**Homo sapiens HLA-DOB – HLA class II histocompatibility antigen, DO beta chain**

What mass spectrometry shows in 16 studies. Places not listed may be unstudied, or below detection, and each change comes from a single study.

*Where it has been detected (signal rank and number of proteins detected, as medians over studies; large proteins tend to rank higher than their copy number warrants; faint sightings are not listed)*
* B cells	#710 of 4400 (2 studies, 330 to 1100)
* chronic lymphocytic leukemia cells	#710 of 3800 (3 studies, 540 to 910)
* naive B cells	#1800 of 3300 (2 studies, 330 to 3200)
* tonsil	#2400 of 5000 (1 study)
* T2 cells	#2800 of 4700 (1 study)
* melanoma	#4500 of 7300 (1 study)

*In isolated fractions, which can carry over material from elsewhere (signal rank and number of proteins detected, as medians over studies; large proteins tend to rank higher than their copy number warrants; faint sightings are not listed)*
* activated naive B cells, organelles	#72 of 470 (1 study)
* P493-6 cells, membranes	#610 of 2700 (1 study)

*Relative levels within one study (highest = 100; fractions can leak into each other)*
* EBV B lymphoblastoid cells cell surface 100
* COG-LL-355h cells 100, CCRF-SB cells 95, 380 cells 91, COG-LL-356h cells 70, down to RPMI-8402 cells 3

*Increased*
* ZNF217 knockout vs wild type, in human RC-K8 lymphoma cell clones: 2.4× (n=4)

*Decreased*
* EBV infection (2 days) vs uninfected, in primary B cells isolated from human peripheral blood and cultured: 2.4× (n=3)
* EBV infection (4 days) vs uninfected, in primary B cells isolated from human peripheral blood and cultured: 7.6× (n=3)
* EBV infection (7 days) vs uninfected, in primary B cells isolated from human peripheral blood and cultured: 12× (n=3)
* EBV infection (14 days) vs uninfected, in primary B cells isolated from human peripheral blood and cultured: 15× (n=3)
* EBV infection (28 days) vs uninfected, in primary B cells isolated from human peripheral blood and cultured: 16× (n=3)
* 48 h after BCR stimulation vs before stimulation, in primary chronic lymphocytic leukemia B cells from peripheral blood of patients, cultured ex vivo: 2× (n=6)
* 96 h after BCR stimulation vs before stimulation, in primary chronic lymphocytic leukemia B cells from peripheral blood of patients, cultured ex vivo: 2.5× (n=6)
* classical Hodgkin lymphoma cells vs germinal centre B cells, in laser-microdissected cells from FFPE lymph node tissue of a patient with composite lymphoma: 3.1× (n=4, technical repeats)
* classical Hodgkin lymphoma cells vs small lymphocytic lymphoma cells, in laser-microdissected cells from FFPE lymph node tissue of a patient with composite lymphoma: 3.6× (n=4, technical repeats)
* EZH2 inhibitor vs DMSO, in human OCI-Ly8 diffuse large B cell lymphoma cells: 1.9× (n=4)

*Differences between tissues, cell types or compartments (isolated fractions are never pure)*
* CD8+ T cells vs B cells, in Homo sapiens: quantified only in B cells (n=4)
* RS4;11 B-ALL cells vs EBV B lymphoblastoid cells, in Homo sapiens cell surface: quantified only in EBV B cells (n=3)